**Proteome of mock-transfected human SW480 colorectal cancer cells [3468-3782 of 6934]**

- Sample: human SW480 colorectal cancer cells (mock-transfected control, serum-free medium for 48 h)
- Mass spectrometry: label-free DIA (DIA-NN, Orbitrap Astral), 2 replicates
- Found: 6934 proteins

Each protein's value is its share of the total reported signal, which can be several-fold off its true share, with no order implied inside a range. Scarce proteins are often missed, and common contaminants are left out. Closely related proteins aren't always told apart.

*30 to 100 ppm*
AGO2 (Protein argonaute-2); ARHGEF16 (Rho guanine nucleotide exchange factor 16); ATXN2 (Ataxin-2); CCNK (Cyclin-K); COQ9 (Ubiquinone biosynthesis protein COQ9, mitochondrial); CRMP1 (Dihydropyrimidinase-related protein 1); DDX31 (ATP-dependent DNA helicase DDX31); DENND10 (DENN domain-containing protein 10); DHX33 (ATP-dependent RNA helicase DHX33); FNBP4 (Formin-binding protein 4); FTSJ1 (tRNA (cytidine(32)/guanosine(34)-2'-O)-methyltransferase); HERC2 (E3 ubiquitin-protein ligase HERC2); ISYNA1 (Inositol-3-phosphate synthase 1); LDLR (Low-density lipoprotein receptor); MAPK3 (Mitogen-activated protein kinase 3); MGST1 (Microsomal glutathione S-transferase 1); MPG (DNA-3-methyladenine glycosylase).
MRPL54 (Large ribosomal subunit protein mL54); NRF1 (Nuclear respiratory factor 1); OTUD4 (OTU domain-containing protein 4); PDPK1 (3-phosphoinositide-dependent protein kinase 1); PLD2 (Phospholipase D2); SAP130 (Histone deacetylase complex subunit SAP130); SCAF1 (Splicing factor, arginine/serine-rich 19); SPG21 (Maspardin); TPM1 (Tropomyosin alpha-1 chain); UGT1A6 (UDP-glucuronosyltransferase 1A6); WDR82 (WD repeat-containing protein 82).

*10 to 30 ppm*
ACTR5 (Actin-related protein 5); AGMAT (Guanidino acid hydrolase, mitochondrial); AKAP12 (A-kinase anchor protein 12); ALKBH5 (RNA demethylase ALKBH5); ANAPC5 (Anaphase-promoting complex subunit 5); ANKLE2 (Ankyrin repeat and LEM domain-containing protein 2); ANO10 (Anoctamin-10); AP2A2 (AP-2 complex subunit alpha-2); AP4E1 (AP-4 complex subunit epsilon-1); AP4M1 (AP-4 complex subunit mu-1); APAF1 (Apoptotic protease-activating factor 1); APPL2 (DCC-interacting protein 13-beta); ARHGAP26 (Rho GTPase-activating protein 26); ARR3 (Arrestin-C); ASF1A (Histone chaperone ASF1A); ASPSCR1 (Tether containing UBX domain for GLUT4); ATAD1 (Outer mitochondrial transmembrane helix translocase); ATG4B (Cysteine protease ATG4B); ATG5 (Autophagy protein 5); ATP13A1 (Endoplasmic reticulum transmembrane helix translocase); ATP5IF1 (ATPase inhibitor, mitochondrial); ATPAF1 (ATP synthase mitochondrial F1 complex assembly factor 1); BACC1 (BPTF-associated chromatin complex component 1); BAD (Bcl2-associated agonist of cell death).
BARGIN (Bargin); BCAR3 (Breast cancer anti-estrogen resistance protein 3); BIRC6 (Dual E2 ubiquitin-conjugating enzyme/E3 ubiquitin-protein ligase BIRC6); BOLA3 (BolA-like protein 3); BPNT2 (Golgi-resident adenosine 3',5'-bisphosphate 3'-phosphatase); BRAT1 (Integrator complex assembly factor BRAT1); BTAF1 (TATA-binding protein-associated factor 172); BUB1 (Mitotic checkpoint serine/threonine-protein kinase BUB1); BUD13 (BUD13 homolog); C11orf68 (UPF0696 protein C11orf68); C1orf198 (Uncharacterized protein C1orf198); C2CD5 (C2 domain-containing protein 5); CAT (Catalase); CCDC59 (Thyroid transcription factor 1-associated protein 26); CCDC9 (Coiled-coil domain-containing protein 9); CCS (Copper chaperone for superoxide dismutase); CD55 (Complement decay-accelerating factor); CDC40 (Pre-mRNA-processing factor 17); CDK8 (Cyclin-dependent kinase 8); CDR2 (Cerebellar degeneration-related protein 2); CEMIP2 (Cell surface hyaluronidase CEMIP2); CEP76 (Centrosomal protein of 76 kDa); CERT1 (Ceramide transfer protein); CHD7 (Chromodomain-helicase-DNA-binding protein 7).
CIR1 (Corepressor interacting with RBPJ 1); CNPY3 (Protein canopy homolog 3); COG1 (Conserved oligomeric Golgi complex subunit 1); COG5 (Conserved oligomeric Golgi complex subunit 5); COMMD10 (COMM domain-containing protein 10); COX16 (Cytochrome c oxidase assembly protein COX16 homolog, mitochondrial); COX6B1 (Cytochrome c oxidase subunit 6B1); CSNK1D (Casein kinase I isoform delta); CTBP2 (C-terminal-binding protein 2); CTCF (Transcriptional repressor CTCF); CUSTOS (Protein CUSTOS); CXADR (Coxsackievirus and adenovirus receptor); CXorf38 (Uncharacterized protein CXorf38); CYTH3 (Cytohesin-3); CZIB (CXXC motif containing zinc binding protein); DAPK3 (Death-associated protein kinase 3); DBI (Acyl-CoA-binding protein); DDA1 (DET1- and DDB1-associated protein 1); DDX55 (ATP-dependent RNA helicase DDX55); DGCR6L (Protein DGCR6L); DHRS1 (Dehydrogenase/reductase SDR family member 1); DHX29 (ATP-dependent RNA helicase DHX29); DIS3L2 (DIS3-like exonuclease 2); DLG3 (Disks large homolog 3).
DMAC2L (ATP synthase subunit s, mitochondrial); DNAJC10 (DnaJ homolog subfamily C member 10); DNAJC13 (DnaJ homolog subfamily C member 13); DNAJC17 (DnaJ homolog subfamily C member 17); DPH6 (Diphthine--ammonia ligase); DPYSL5 (Dihydropyrimidinase-related protein 5); EAPP (E2F-associated phosphoprotein); EDAR (Tumor necrosis factor receptor superfamily member EDAR); EHBP1 (EH domain-binding protein 1); EIF4G3 (Eukaryotic translation initiation factor 4 gamma 3); ELMOD2 (ELMO domain-containing protein 2); ELOVL5 (Very long chain fatty acid elongase 5); ELP4 (Elongator complex protein 4); EML3 (Echinoderm microtubule-associated protein-like 3); EPHB4 (Ephrin type-B receptor 4); EPS15 (Epidermal growth factor receptor substrate 15); ERC1 (ELKS/Rab6-interacting/CAST family member 1); ERCC2 (General transcription and DNA repair factor IIH helicase subunit XPD); ERI1 (3'-5' exoribonuclease 1); ESCO2 (N-acetyltransferase ESCO2); EYA3 (Protein phosphatase EYA3); FAM169A (Soluble lamin-associated protein of 75 kDa); FAM91A1 (Protein FAM91A1); FAS (Tumor necrosis factor receptor superfamily member 6).
FAT1 (Protocadherin Fat 1); FNBP1L (Formin-binding protein 1-like); FRG1 (Protein FRG1); FRMD8 (FERM domain-containing protein 8); GALT (Galactose-1-phosphate uridylyltransferase); GATD1 (Glutamine amidotransferase-like class 1 domain-containing protein 1); GGA1 (ADP-ribosylation factor-binding protein GGA1); GHDC (GH3 domain-containing protein); GLMN (Glomulin); GNG12 (Guanine nucleotide-binding protein G(I)/G(S)/G(O) subunit gamma-12); GNPDA2 (Glucosamine-6-phosphate deaminase 2); GOLIM4 (Golgi integral membrane protein 4); GOSR1 (Golgi SNAP receptor complex member 1); GPS2 (G protein pathway suppressor 2); GPX1 (Glutathione peroxidase 1); GPX8 (Probable glutathione peroxidase 8); GTPBP8 (GTP-binding protein 8); GTSE1 (G2 and S phase-expressed protein 1); GUK1 (Guanylate kinase); HAUS6 (HAUS augmin-like complex subunit 6); HAX1 (HCLS1-associated protein X-1); HECTD1 (E3 ubiquitin-protein ligase HECTD1); HMCES (Abasic site processing protein HMCES); HPDL (4-hydroxyphenylpyruvate dioxygenase-like protein).
HSCB (Iron-sulfur cluster co-chaperone protein HscB); IGF1R (Insulin-like growth factor 1 receptor); IKBKG (NF-kappa-B essential modulator); INPP1 (Inositol polyphosphate 1-phosphatase); INTS10 (Integrator complex subunit 10); IQGAP3 (Ras GTPase-activating-like protein IQGAP3); IRAK1 (Interleukin-1 receptor-associated kinase 1); IRF2BP2 (Interferon regulatory factor 2-binding protein 2); IRF2BPL (Probable E3 ubiquitin-protein ligase IRF2BPL); ITPA (Inosine triphosphate pyrophosphatase); KATNA1 (Katanin p60 ATPase-containing subunit A1); KCNAB2 (Voltage-gated potassium channel subunit beta-2); KIF14 (Kinesin-like protein KIF14); KIF1B (Kinesin-like protein KIF1B); LAMTOR2 (Ragulator complex protein LAMTOR2); LENG1 (Leukocyte receptor cluster member 1); LSM12 (Protein LSM12); LUZP1 (Leucine zipper protein 1); LYRM7 (Complex III assembly factor LYRM7); MAEA (E3 ubiquitin-protein transferase MAEA); MAN2B1 (Lysosomal alpha-mannosidase); MAPKAPK5 (MAP kinase-activated protein kinase 5); MCM10 (Protein MCM10 homolog); MED23 (Mediator of RNA polymerase II transcription subunit 23).
MED6 (Mediator of RNA polymerase II transcription subunit 6); METTL17 (Ribosome assembly protein METTL17, mitochondrial); MGAT2 (Alpha-1,6-mannosyl-glycoprotein 2-beta-N-acetylglucosaminyltransferase); MIOS (GATOR2 complex protein MIOS); MITD1 (MIT domain-containing protein 1); MNAT1 (CDK-activating kinase assembly factor MAT1); MPST (3-mercaptopyruvate sulfurtransferase); MRPS30 (Large ribosomal subunit protein mL65); MRPS31 (Small ribosomal subunit protein mS31); MTERF3 (Transcription termination factor 3, mitochondrial); MTM1 (Myotubularin); MVD (Diphosphomevalonate decarboxylase); MYO10 (Unconventional myosin-X); MYO6 (Unconventional myosin-VI); NBAS (NBAS subunit of NRZ tethering complex); NDUFA11 (NADH dehydrogenase [ubiquinone] 1 alpha subcomplex subunit 11); NDUFS6 (NADH dehydrogenase [ubiquinone] iron-sulfur protein 6, mitochondrial); NDUFS8 (NADH dehydrogenase [ubiquinone] iron-sulfur protein 8, mitochondrial); NECTIN2 (Nectin-2); NEDD4 (E3 ubiquitin-protein ligase NEDD4); NELFE (Negative elongation factor E); NEO1 (Neogenin); NEU1 (Sialidase-1); NIPSNAP2 (Protein NipSnap homolog 2).
NIT1 (Deaminated glutathione amidase); NMRAL1 (NmrA-like family domain-containing protein 1); NOL6 (Nucleolar protein 6); NOTCH2 (Neurogenic locus notch homolog protein 2); NUDT9 (ADP-ribose pyrophosphatase, mitochondrial); NVL (Nuclear valosin-containing protein-like); ODR4 (Protein odr-4 homolog); OPTN (Optineurin); OSBPL10 (Oxysterol-binding protein-related protein 10); OTUD6B (Deubiquitinase OTUD6B); OXSM (3-oxoacyl-[acyl-carrier-protein] synthase, mitochondrial); PALD1 (Paladin); PARP4 (Protein mono-ADP-ribosyltransferase PARP4); PAXBP1 (PAX3- and PAX7-binding protein 1); PCF11 (Pre-mRNA cleavage complex 2 protein Pcf11); PCK1 (Phosphoenolpyruvate carboxykinase, cytosolic [GTP]); PEX3 (Peroxisomal biogenesis factor 3); PGM2L1 (Glucose 1,6-bisphosphate synthase); PGPEP1 (Pyroglutamyl-peptidase 1); PHKG2 (Phosphorylase b kinase gamma catalytic chain, liver/testis isoform); PHRF1 (PHD and RING finger domain-containing protein 1); PI4KA (Phosphatidylinositol 4-kinase alpha); PIBF1 (Progesterone-induced-blocking factor 1); PLCH1 (1-phosphatidylinositol 4,5-bisphosphate phosphodiesterase eta-1).
PLEK2 (Pleckstrin-2); POLG (DNA polymerase subunit gamma-1); POLR3B (DNA-directed RNA polymerase III subunit RPC2); PPAN (Suppressor of SWI4 1 homolog); PRCP (Lysosomal Pro-X carboxypeptidase); PRDM10 (PR domain zinc finger protein 10); PRIM2 (DNA primase large subunit); PRKAB1 (5'-AMP-activated protein kinase subunit beta-1); PRKCA (Protein kinase C alpha type); PTPRE (Receptor-type tyrosine-protein phosphatase epsilon); PTRH1 (Peptidyl-tRNA hydrolase); RAB13 (Ras-related protein Rab-13); RAB20 (Ras-related protein Rab-20); RAB23 (Ras-related protein Rab-23); RAB3GAP2 (Rab3 GTPase-activating protein non-catalytic subunit); RAB4A (Ras-related protein Rab-4A); RABEP1 (Rab GTPase-binding effector protein 1); RAD51C (DNA repair protein RAD51 homolog 3); RBM12B (RNA-binding protein 12B); RBM19 (Probable RNA-binding protein 19); RBM33 (RNA-binding protein 33); REEP4 (Receptor expression-enhancing protein 4); REPIN1 (DNA-binding protein REPIN1); RILPL1 (RILP-like protein 1).
RIOX2 (Ribosomal oxygenase 2); RNF2 (E3 ubiquitin-protein ligase RING2); RPP25 (Ribonuclease P protein subunit p25); RPP25L (Ribonuclease P protein subunit p25-like protein); RPUSD2 (Pseudouridylate synthase RPUSD2); SBNO1 (Protein strawberry notch homolog 1); SEC14L2 (SEC14-like protein 2); SLC12A2 (Solute carrier family 12 member 2); SLC12A7 (Solute carrier family 12 member 7); SLC6A6 (Sodium- and chloride-dependent taurine transporter); SNX4 (Sorting nexin-4); SPTBN2 (Spectrin beta chain, non-erythrocytic 2); SQOR (Sulfide:quinone oxidoreductase, mitochondrial); SRBD1 (S1 RNA-binding domain-containing protein 1); SRFBP1 (Serum response factor-binding protein 1); SSH3 (Protein phosphatase Slingshot homolog 3); SSU72 (RNA polymerase II subunit A C-terminal domain phosphatase SSU72); STAP2 (Signal-transducing adaptor protein 2); STAT3 (Signal transducer and activator of transcription 3); STRN4 (Striatin-4); TACC2 (Transforming acidic coiled-coil-containing protein 2); TAF5 (Transcription initiation factor TFIID subunit 5); TAF6 (Transcription initiation factor TFIID subunit 6); TBK1 (Serine/threonine-protein kinase TBK1).
TERF1 (Telomeric repeat-binding factor 1); TIMM23 (Mitochondrial import inner membrane translocase subunit Tim23); TIPIN (TIMELESS-interacting protein); TM7SF3 (Transmembrane 7 superfamily member 3); TMCO4 (Transmembrane and coiled-coil domain-containing protein 4); TMEM163 (Transmembrane protein 163); TMF1 (TATA element modulatory factor); TOM1L1 (TOM1-like protein 1); TOR1B (Torsin-1B); TP53I3 (Quinone oxidoreductase PIG3); TPRN (Taperin); TRABD (TraB domain-containing protein); TRAPPC6B (Trafficking protein particle complex subunit 6B); TRIM15 (E3 ubiquitin-protein ligase TRIM15); TRIP6 (Thyroid receptor-interacting protein 6); TRMT1L (tRNA (guanine(27)-N(2))-dimethyltransferase); TRMT5 (tRNA (guanine(37)-N(1))-methyltransferase); TRUB1 (Pseudouridylate synthase TRUB1); TTC5 (Tetratricopeptide repeat protein 5); TTI1 (TELO2-interacting protein 1 homolog); TYW1 (S-adenosyl-L-methionine-dependent tRNA 4-demethylwyosine synthase TYW1); UBE2R2 (Ubiquitin-conjugating enzyme E2 R2); UBR2 (E3 ubiquitin-protein ligase UBR2); UBTD1 (Ubiquitin domain-containing protein 1).
USP19 (Ubiquitin carboxyl-terminal hydrolase 19); UTP18 (U3 small nucleolar RNA-associated protein 18 homolog); VAV2 (Guanine nucleotide exchange factor VAV2); VEZF1 (Vascular endothelial zinc finger 1); VPS11 (Vacuolar protein sorting-associated protein 11 homolog); VPS13C (Intermembrane lipid transfer protein VPS13C); VPS35L (VPS35 endosomal protein-sorting factor-like); VPS52 (Vacuolar protein sorting-associated protein 52 homolog); WASHC2A (WASH complex subunit 2A); WDR48 (WD repeat-containing protein 48); WDR81 (WD repeat-containing protein 81); WRN (Bifunctional 3'-5' exonuclease/ATP-dependent helicase WRN); WWP2 (NEDD4-like E3 ubiquitin-protein ligase WWP2); XPC (DNA repair protein complementing XP-C cells); XRN1 (5'-3' exoribonuclease 1); YTHDC2 (3'-5' RNA helicase YTHDC2); YTHDF1 (YTH domain-containing family protein 1); ZBTB8OS (Protein archease); ZC3H14 (Zinc finger CCCH domain-containing protein 14); ZCCHC8 (Zinc finger CCHC domain-containing protein 8); ZMYM3 (Zinc finger MYM-type protein 3); ZNF324 (Zinc finger protein 324A); ZWINT (Outer kinetochore KNL1 complex subunit ZWINT).